# rpl-35, Large ribosomal subunit protein uL29, Caenorhabditis elegans

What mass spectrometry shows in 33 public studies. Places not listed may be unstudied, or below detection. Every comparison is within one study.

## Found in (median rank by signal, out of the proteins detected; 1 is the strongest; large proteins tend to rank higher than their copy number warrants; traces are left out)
whole body	no. 50 of 5100 (9 studies, middle half 28 to 150)
adult worm	no. 39 of 2100 (1 study)
gonad	no. 70 of 2500 (1 study)
L4 larva	no. 94 of 3800 (2 studies, 20 to 170)
larva	no. 120 of 3300 (1 study)
whole organism	no. 150 of 4100 (6 studies, 24 to 330)
intestine	no. 120 of 2100 (1 study)
whole animal	no. 200 of 4700 (4 studies, 64 to 830)
young adult	no. 210 of 4900 (3 studies, 190 to 480)
embryo	no. 130 of 1900 (1 study)
gravid adult	no. 200 of 3400 (1 study)
germline	no. 100 of 720 (1 study)
dauer larva	no. 360 of 3100 (1 study)
whole worm	no. 310 of 1400 (1 study)

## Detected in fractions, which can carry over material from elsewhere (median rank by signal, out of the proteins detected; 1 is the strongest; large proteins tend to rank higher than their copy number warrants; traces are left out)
L4 larva, mitochondria	no. 15 of 5900 (1 study)
whole animal, polysomes	no. 79 of 2900 (1 study)
whole animal, insoluble fraction	no. 140 of 3900 (1 study)
whole-animal lysate, soluble fraction	no. 170 of 4000 (1 study)
whole-animal lysate, insoluble fraction	no. 170 of 2700 (1 study)
larva, soluble fraction	no. 120 of 790 (1 study)

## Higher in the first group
whole daf-2(e1370) mutant Caenorhabditis elegans larvae | L3 larvae (exiting dauer) vs dauer larvae | 4.7-fold (n=3)
insoluble fraction of lysate from non-synchronized hsp-17 deletion Caenorhabditis elegans heated at 37 °C | added Hsp16.2 vs no added chaperone | 4.1-fold (n=4)
whole day 5 adult Caenorhabditis elegans worms | rpn-6 RNAi vs empty vector RNAi | quantified only in rpn-6 RNAi (n=3)

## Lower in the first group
single whole adult Caenorhabditis elegans worms | adult day 10 vs adult day 1 | 4.1-fold (n=10)
single whole adult Caenorhabditis elegans worms | adult day 5 vs adult day 1 | 4.3-fold (n=11)
insoluble protein aggregates from Caenorhabditis elegans | day 6 vs day 0, wild type | 1.8-fold (n=3)
whole adult C. elegans worms | day 5 vs day 1 of adulthood, wild type | 2.5-fold (n=4)
whole adult C. elegans worms | day 15 vs day 1 of adulthood, wild type | 5.2-fold (n=4)
whole adult Caenorhabditis elegans worms fed E. coli HT115 | tif-1A RNAi vs control RNAi at adult day 12 | 1.6-fold (n=5)
whole adult Caenorhabditis elegans worms fed E. coli HT115 | adult day 12 vs adult day 2, both control RNAi | 2-fold (n=5)
whole wild-type Caenorhabditis elegans worms grown on E. coli | metformin (100 mM) vs untreated, in wild-type worms | 1.8-fold (n=3)